Homo sapiens AMOT – Angiomotin

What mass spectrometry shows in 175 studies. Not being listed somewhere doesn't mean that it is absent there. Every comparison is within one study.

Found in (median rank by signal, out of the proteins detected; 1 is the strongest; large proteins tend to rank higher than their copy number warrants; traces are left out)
  HEK293T cells (Homo sapiens with Human immunodeficiency virus 2): rank 88 of 820 (1 study)
  HEK293T cells (Homo sapiens with Human immunodeficiency virus 1): rank 140 of 800 (1 study)
  Expi293F cells: rank 310 of 3400 (1 study)
  A549-ACE2 cells: rank 520 of 5100 (1 study)
  LP-1 cells: rank 680 of 8100 (1 study)
  HEK293T cells (Homo sapiens with Severe acute respiratory syndrome coronavirus 2): rank 560 of 5200 (1 study)
  Huh7 xenograft tumor (Homo sapiens with Mus musculus): rank 570 of 4400 (1 study)
  293T cells (Homo sapiens with Severe acute respiratory syndrome coronavirus 2): rank 750 of 7600 (1 study)
  iPSC-derived podocytes: rank 530 of 3400 (1 study)
  A549-ACE2 cells (Homo sapiens with Severe acute respiratory syndrome coronavirus 2): rank 650 of 5200 (1 study)
  OPM-2 cells: rank 930 of 8100 (1 study)
  HEK293T cells: rank 700 of 4500 (46 studies, middle half 460 to 1200)
  293T cells: rank 980 of 5400 (2 studies, 680 to 1300)
  tumor interstitial fluid: rank 680 of 2200 (1 study)
  placental villi: rank 880 of 3200 (1 study)
  placental villi (Homo sapiens with Zika virus): rank 1000 of 3200 (1 study)
  RCC4 cells: rank 1500 of 6300 (1 study)
  HEK293 cells: rank 1800 of 6700 (24 studies, middle half 840 to 3200)
  entorhinal cortex: rank 1600 of 4800 (1 study)
  Huh7 cells (Homo sapiens with Severe acute respiratory syndrome coronavirus 2): rank 2100 of 7600 (1 study)
  mesangial cells: rank 2100 of 6800 (1 study)
  heart left ventricle: rank 1500 of 2500 (1 study)
  HaCaT cells: rank 2000 of 3900 (1 study)
  prefrontal cortex: rank 3100 of 8500 (1 study)
  neural progenitor cells: rank 3100 of 7500 (2 studies, 2000 to 4100)
  foreskin fibroblasts: rank 3500 of 9000 (1 study)
  T47D cells: rank 2600 of 4800 (1 study)
  kidney tubules: rank 2600 of 5000 (1 study)
  BT-549 cells: rank 3000 of 6100 (2 studies, 2100 to 3900)
  BT-474 cells: rank 2600 of 4800 (1 study)
  hepatic progenitor cells: rank 2200 of 3400 (1 study)
  MDA-MB-468 cells: rank 4100 of 11000 (1 study)
  hESC-derived organoids: rank 3400 of 7200 (1 study)
  iPSC-derived retinal pigment epithelium: rank 3500 of 7600 (1 study)
  MD55A3 cells: rank 3700 of 7700 (1 study)
  stem cell-derived islets: rank 2900 of 4700 (1 study)
  HEK293 Flp-In cells: rank 3900 of 8400 (1 study)
  LNCaP AI cells: rank 3500 of 6700 (1 study)
  placenta barrier model: rank 3600 of 7000 (1 study)
  pluripotent stem cells: rank 3300 of 5600 (1 study)
  embryonic stem cells: rank 4200 of 9200 (2 studies, 3100 to 5300)
  cerebral organoids: rank 3500 of 6100 (1 study)
  U2OS cells: rank 4000 of 8000 (1 study)
  Huh7 cells: rank 4300 of 9200 (2 studies, 2200 to 6500)
  A375 cells: rank 4100 of 8100 (3 studies, 3800 to 6200)
  fibroblasts: rank 4000 of 7600 (1 study)
  LS180 cells: rank 4800 of 11000 (1 study)
  K029A cells: rank 3700 of 6300 (1 study)
  glioblastoma cells: rank 4000 of 7200 (1 study)
  SK-MEL-28 cells: rank 4900 of 11000 (1 study)
  KBM-7 cells: rank 4300 of 7500 (1 study)
  HAP1 cells: rank 4200 of 7200 (5 studies, 3300 to 5000)
  T-ALL cells: rank 4300 of 7500 (1 study)
  Jurkat cells: rank 4000 of 6500 (1 study)
  2-cell embryo: rank 4100 of 6100 (1 study)
  Flp-In T-REx 293 cells: rank 4900 of 8300 (1 study)
  colorectal cancer organoids: rank 4300 of 6200 (1 study)
  trophectoderm-like cells: rank 5200 of 8600 (1 study)
  prostate cancer cells: rank 5200 of 8400 (2 studies, 4200 to 6200)
  T-REx-293 cells: rank 5400 of 8900 (1 study)
  1321N1 cells: rank 6100 of 11000 (1 study)
  embryoid bodies: rank 5000 of 7200 (1 study)
  HCT116 cells: rank 6300 of 11000 (1 study)
  lentoid bodies: rank 5900 of 8700 (1 study)

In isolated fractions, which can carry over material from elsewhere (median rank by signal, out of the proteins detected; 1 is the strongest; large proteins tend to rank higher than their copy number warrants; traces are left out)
  HEK293F cells, nucleus: rank 160 of 5100 (1 study)
  HEK293 cells, nucleoplasm: rank 290 of 3700 (2 studies, 160 to 420)
  HEK293T cells, extracellular vesicles: rank 250 of 2300 (4 studies, 77 to 560)
  HEK293 cells, Sarkosyl-soluble fraction: rank 330 of 3300 (1 study)
  HEK293F cells, microsomes: rank 410 of 3500 (1 study)
  HEK293F cells, cytoplasm: rank 680 of 5700 (1 study)
  HEK293T cells, FUS droplets: rank 450 of 2400 (1 study)
  HEK293T cells, lysosomes: rank 490 of 2700 (1 study)
  Expi293F cells, extracellular vesicles: rank 720 of 2900 (1 study)
  HEK293 cells, chromatin: rank 1000 of 4500 (1 study)
  HEK293T cells, microsomes: rank 1200 of 6400 (1 study)

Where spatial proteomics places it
  centrosome (UniProt gives cell junction and tight junction): HEK293 cells
  nucleosol (UniProt gives cell junction and tight junction): MCF7 cells
  actin cytoskeleton (UniProt gives cell junction and tight junction): HEK293 cells

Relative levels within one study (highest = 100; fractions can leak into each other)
  autonomic ganglia cancer cell lines 100, thyroid cancer cells 65, bone cancer cell lines 60, central nervous system cancer cell lines 57, down to haematopoietic and lymphoid cancer cell lines 24
  HCC70 cells 100, HCC1187 cells 92, HCC1569 cells 73, HCC1954 cells 63, down to SK-BR-3 cells 36
  MDA-MB-468 cells 100, HCC2157 cells 46, HCC1599 cells 36, BT-549 cells 27, down to MDA-MB-453 cells 20
  foreskin fibroblasts 100, embryoid bodies 14, embryonic stem cells 9
  embryoid bodies 100, foreskin fibroblasts 41, embryonic stem cells 36
  SH-4 cells 100, A375 cells 72, SK-MEL-1 cells 31, RPMI-7951 cells 31, down to SK-MEL-3 cells 12
  TMD5 cells 100, SUP-B15 cells 90, 697 cells 78, RCH-ACV cells 57, down to TALL-104 cells 7
  HEK293T cells 100, SK-N-AS cells 9, CAL-33 cells 6, Jurkat cells 5
  HEK293T cells 100, U2OS cells 12, HCT116 cells 9, RPE1 cells 6
  fractions of HEK293T cells: whole 100, microsomes 56, SEC61b-positive ER membrane vesicles 50

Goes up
  human A673 Ewing sarcoma cells | 3D culture vs 2D adherent culture, control shGFP cells | 1.3× (n=3)
  10-week cortical organoids differentiated from human induced pluripotent stem cells vs human induced pluripotent stem cells (UCLiOO017-A-1 line) | cortical organoids (IDMA medium) vs undifferentiated iPSCs | quantified only in IDMA organoid (n=3)
  embryoid bodies differentiated from human hi12 iPSCs vs human hi12 induced pluripotent stem cells | embryoid bodies vs iPSCs | 2.4× (n=3)
  embryoid bodies differentiated from human H9 embryonic stem cells vs human H9 embryonic stem cells | embryoid body differentiation vs undifferentiated stem cells | 1.5× (n=3)
  embryoid bodies differentiated from human HS980 embryonic stem cells vs human HS980 embryonic stem cells | embryoid body differentiation vs undifferentiated stem cells | 2.8× (n=3)
  culture medium of human HaCaT keratinocytes | V8 protease (24 h) vs vehicle control | quantified only in V8 protease (n=5)
  human HAP1 cells | NUP58 hypomorphic mutant clones vs empty vector control, both early passage | 1.3× (n=3)
  urea-soluble insoluble fraction of human HEK293 cells transfected with huntingtin exon 1 constructs | Httex1 72Q vs Httex1 16Q | 2.1× (n=3)
  urea-soluble insoluble fraction of human HEK293 cells transfected with huntingtin exon 1 constructs | Httex1 72Q-GFP vs GFP alone | 2.3× (n=3)
  mitochondria isolated from human HEK293 cells | MG132 vs untreated, in wild type | 2.4× (n=3)
  human HEK293T cells | POMGNT1 knockout vs wild type | 1.8× (n=5)
  hepatic progenitor cells (day 9 of differentiation) derived from human embryonic stem cells | HNF4A DNA-binding domain deletion vs wild type, at day 9 | 1.9× (n=4)
  human HFFF-TERT fibroblasts | MG132 (from 2 h after infection) vs no MG132, in vaccinia virus infection at 12 h | 1.5× (n=3)
  proliferative early-passage human IMR90 lung fibroblasts | DMAG-17 (3 days) vs untreated | 2.4× (n=3)
  human IMR90 lung fibroblasts | 8 uM Bortezomib (4 h) vs untreated, proliferative cells | 1.9× (n=4)
  human IMR90 lung fibroblasts | 8 uM Bortezomib (4 h) vs untreated, senescent cells | 1.6× (n=4)
  induced hepatocytes differentiated from human iPSCs in culture vs human induced pluripotent stem cells | induced hepatocytes vs iPSCs, both control | quantified only in iHep control (n=5)
  H9 human embryonic stem cells differentiating into induced neurons by NGN2 induction | day 1 vs day 0 of neuronal differentiation | 3.6× (n=2)
  H9 human embryonic stem cells differentiating into induced neurons by NGN2 induction | day 2 vs day 0 of neuronal differentiation | 3.3× (n=2)
  H9 human embryonic stem cells differentiating into induced neurons by NGN2 induction | day 4 vs day 0 of neuronal differentiation | 4× (n=2)
  H9 human embryonic stem cells differentiating into induced neurons by NGN2 induction | day 6 vs day 0 of neuronal differentiation | 6.1× (n=2); this study has 3 more such comparisons
  human iPSC-derived cells carrying doxycycline-inducible NGN2, cultured feeder-free | day 7 of neuronal induction vs undifferentiated iPSCs | 3.1× (n=3)
  human iPSC-derived cells carrying doxycycline-inducible NGN2, cultured feeder-free | day 14 of neuronal induction vs undifferentiated iPSCs | 1.9× (n=3)
  human induced pluripotent stem cells differentiated into keratinocytes in culture | day 17 of differentiation vs day 0 | 5.9× (n=5)
  human KOLF2.1J iPSCs differentiated into neurons in culture | day 3 of neuronal differentiation vs undifferentiated iPSCs | 3.2× (n=5)
  human KOLF2.1J iPSCs differentiated into neurons in culture | day 7 of neuronal differentiation vs undifferentiated iPSCs | 4.2× (n=5)
  human KOLF2.1J iPSCs differentiated into neurons in culture | day 10 of neuronal differentiation vs undifferentiated iPSCs | 2.6× (n=5)
  human KOLF2.1J iPSCs differentiated into neurons in culture | day 14 of neuronal differentiation vs undifferentiated iPSCs | 5.5× (n=5); this study has 2 more such comparisons
  human NGN3-inducible iPSC-derived neurons (NGN3m line) differentiated in culture | day 5 vs day 0 of doxycycline-induced NGN3 differentiation | quantified only in Day 5 (n=3)
  human NGN3-inducible iPSC-derived neurons (NGN3m line) differentiated in culture | day 5 vs day 3 of doxycycline-induced NGN3 differentiation | 2.2× (n=3)
  human Ff-I01 iPSCs differentiated into hepatocyte-like cells in 2D culture | day 7 of differentiation vs day 0 iPSCs | 3.3× (n=3)
  human Ff-I01 iPSCs differentiated into hepatocyte-like cells in 2D culture | day 9 of differentiation vs day 0 iPSCs | 3× (n=3)
  human Ff-I01 iPSCs differentiated into hepatocyte-like cells in 2D culture | day 11 of differentiation vs day 0 iPSCs | 2.9× (n=3)
  human Ff-I01 iPSCs differentiated into hepatocyte-like cells in 2D culture | day 13 of differentiation vs day 0 iPSCs | 2.3× (n=3)
  human Ff-I01 iPSCs differentiated into hepatocyte-like cells in 2D culture | day 17 of differentiation vs day 0 iPSCs | 1.9× (n=2)
  early-stage non-small cell lung cancer tumours | large cell neuroendocrine carcinoma vs adenocarcinoma | 1.4× (n=10)
  human RC-K8 lymphoma cell clones | ZNF217 knockout vs wild type | 4.6× (n=4)
  human naive pluripotent stem cells differentiated in 2D culture toward trophectoderm | 2% DMSO vs N2B27 medium without DMSO | 2.1×

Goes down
  human A375 melanoma cells | riboflavin-deficient vs 1 µM riboflavin medium, 96 h | 1.6× (n=5)
  human A375 melanoma cells | riboflavin-deficient vs 1 µM riboflavin medium, 144 h | 1.8× (n=5)
  human A375 melanoma cells | CR-1-31-B (10 nM, 36 h) vs DMSO | quantified only in A375 DMSO (n=4)
  human A549-ACE2 cells | SARS-CoV-2 infection (24 h) vs mock | 1.5× (n=4)
  adrenal gland tissue from children | adrenocortical tumour vs normal adrenal tissue | 1.5× (n=32)
  primary B cells isolated from human peripheral blood and cultured | EBV infection (28 days) vs uninfected | 2.8× (n=3)
  cultured human cells | Toxoplasma gondii infection vs uninfected | 2× (n=6)
  human cultured cells | cysteine vs untreated | 1.8× (n=3)
  adipocytes differentiated in culture from stromal vascular fraction cells of human subcutaneous adipose tissue | rosiglitazone vs solvent control | 1.9× (n=7)
  human HCC827 lung adenocarcinoma cells | gefitinib-resistant HCC827/GR vs parental HCC827 | quantified only in HCC827 parental (n=3)
  human HEK293 Flp-In T-REx cells with tetracycline-induced KRAS-APEX2 fusion | KRAS G13D vs wild-type KRAS expression | 1.6× (n=3)
  human HEK293 cells | BI03058451 (1 µM, 24 h) vs DMSO | 1.6× (n=3)
  human HEK293 cells | cycloheximide (100 µg/ml, 24 h) vs DMSO | 1.7× (n=3)
  human HEK293 cells | CC-885 (1 µM, 24 h) vs DMSO | 1.6× (n=3)
  human HEK293 cells | MVO26630 (AEP inhibitor, 24 h) vs untreated | 2.1× (n=3)
  human HEK293 cells | MFN1-FLAG re-expression vs MFN1 knockout | 2.5× (n=5)
  human HEK293 cells | COX6B1 knockout vs wild type | 3.3× (n=3)
  human HEK293 cells | ATP5F1B knockout vs wild type | 3.4× (n=3)
  human HEK293 cells | SDHA knockout vs control | 3× (n=3)
  human HEK293 wild-type cells | hypoxia (1% O2, 1 week) vs normoxia (21% O2) | 2.7× (n=3)
  human HEK293T cells | MLN4924 (2 µM, 24 h) vs DMSO | 3× (n=3)
  human HEK293T cells | chronic heat stress 39 °C for 1 day vs 37 °C, wild type | 2.1× (n=3)
  human HEK293T cells | chronic heat stress 39 °C for 1 day vs 37 °C, Hsp90α knockout | 2.4× (n=3)
  human HEK293T cells | chronic heat stress 39 °C for 4 days vs 37 °C, Hsp90α knockout | 5.1× (n=3)
  human HEK293T cells | chronic heat stress 39 °C for 1 day vs 37 °C, Hsp90β knockout | 2.3× (n=3)
  human HEK293T cells | chronic heat stress 39 °C for 4 days vs 37 °C, Hsp90β knockout | 2.9× (n=3)
  human HEK293T cells | NDUFA8 knockout vs wild type | 1.7× (n=3)
  human HEK293T cells | NDUFAF1 knockout vs wild type | 2.1× (n=3)
  human HEK293T cells | NDUFB10 knockout vs wild type | 1.6× (n=3)
  human HEK293T cells | NDUFS2 knockout vs wild type | 2.2× (n=3); this study has 2 more such comparisons
  AIFM1 complex size-exclusion fractions (100-200 kDa) of lysates from human HEK293T cells | AIFM1 knockout vs wild type | 2× (n=4)
  human HEK293T cells | miR-34a vs negative control siRNA | 1.7× (n=5)
  human HEK293T cells | abasic-modified miR-34a vs negative control siRNA | 1.4× (n=5)
  human HEK293T cells | MLN4924 vs DMSO in complete medium | 6.2× (n=4)
  human HEK293T cells | MLN4924 vs DMSO in cysteine-free medium | 5.3× (n=4)
  human Huh7 hepatoma cells | 10 mM FAC vs untreated | 1.5× (n=4)
  human Huh7 hepatoma cells | 10 mM FAC with copper vs untreated | 1.6× (n=4)
  proliferative early-passage human IMR90 lung fibroblasts | hydrogen peroxide (2 h, lysed 24 h later) vs untreated | quantified only in untreated (n=3)
  human JMSU1 bladder cancer cells | erdafitinib-resistant vs parental | 1.5× (n=3)
  pancreatic cells differentiated in vitro from human embryonic stem cell line HUES8 | day 59 duct-like organoids vs day 13 pancreatic progenitors | 2.4× (n=3)
  human induced pluripotent stem cell-derived retinal pigment epithelium monolayers | 12 h after enzymatic dissociation vs undissociated monolayer | 1.4× (n=3)

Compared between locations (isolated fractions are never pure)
  Homo sapiens | foreskin fibroblasts vs H9 embryonic stem cells | 11× higher (n=3)
  Homo sapiens HEK293F cells | nuclear fraction vs cytoplasmic fraction | 5.5× higher (n=4)
  human HEK293T cells expressing cleavable epitope-tagged SEC61b | microsomes vs cell lysate | 2× lower (n=3)
  Homo sapiens | Huh-7 Lunet hepatoma cells vs HEK293 cells | quantified only in HEK293 (n=4)
  Homo sapiens skeletal muscle fibers | fast-twitch vs slow-twitch fibers, before training | quantified only in Fast fibers pre (n=5)

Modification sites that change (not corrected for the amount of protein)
  S200 phosphorylation (Q4VCS5): human A549-ACE2 cells | SARS-CoV-2 infection (24 h) vs mock | 1.6× lower (n=3)
  S229 phosphorylation (Q4VCS5): human BT-474 cells | 10% serum (10 min) vs untreated | 3.9× lower (n=4)
  S309 phosphorylation (Q4VCS5): human A549-ACE2 cells | SARS-CoV-2 infection (24 h) vs mock | 2.9× lower (n=3)
  S309 phosphorylation (Q4VCS5): human BT-474 cells | 10% serum (10 min) vs untreated | 54× higher (n=4)
  S332 phosphorylation (Q4VCS5): human BT-474 cells | 10% serum (10 min) vs untreated | 29× lower (n=4)
  S714 phosphorylation (Q4VCS5): human DLD-1 cells | 10% serum (10 min) vs untreated | 10× higher (n=4)
  S714 phosphorylation (Q4VCS5): human OE19 oesophageal adenocarcinoma cells | lapatinib (24 h) vs DMSO | 2.1× lower (n=3)
  S714 phosphorylation (Q4VCS5): human RPE1 epithelial cells | DYRK1B-SFB overexpression (doxycycline, 36 h) vs DYRK1B control line | 1.3× higher (n=2)
  S714 phosphorylation (Q4VCS5): human pluripotent stem cells differentiating into cerebral organoids | 8 days vs 0 min of differentiation | 1.7× higher (n=4)
  S718 phosphorylation (Q4VCS5): human OVCAR5 ovarian cancer cells | cisplatin for 24 h vs untreated, V5-CT45 cells | 1.7× higher (n=4)
  S787 phosphorylation (Q4VCS5): human ML-1 cells | 10% serum (10 min) vs untreated | 3.5× lower (n=4)
  S823 phosphorylation (Q4VCS5): human cardiac myocytes (HCM) in culture | 10% serum (10 min) vs untreated | 9.9× lower (n=4)
  S823 phosphorylation (Q4VCS5): human DLD-1 cells | 10% serum (10 min) vs untreated | 2.2× lower (n=4)
  S823 phosphorylation (Q4VCS5): human HaCaT cells | 10% serum (10 min) vs untreated | 2× lower (n=4)
  S823 phosphorylation (Q4VCS5): human ML-1 cells | 10% serum (10 min) vs untreated | 6.2× lower (n=4)
  S842 phosphorylation (Q4VCS5): human BT-474 cells | 10% serum (10 min) vs untreated | 2.6× lower (n=4)
  S842 phosphorylation (Q4VCS5): human HaCaT cells | 10% serum (10 min) vs untreated | 11× lower (n=4)